Homo sapiens ORC2L – Origin recognition complex subunit 2

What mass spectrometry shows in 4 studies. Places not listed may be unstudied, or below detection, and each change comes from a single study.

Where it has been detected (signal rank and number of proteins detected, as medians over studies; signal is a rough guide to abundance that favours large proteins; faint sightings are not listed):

T24 cells | no. 2700 of 5700 (1 study)
AML cells | no. 3500 of 5700 (1 study)
T2 cells | no. 3300 of 4700 (1 study)
THP-1 cells | no. 3400 of 4800 (1 study)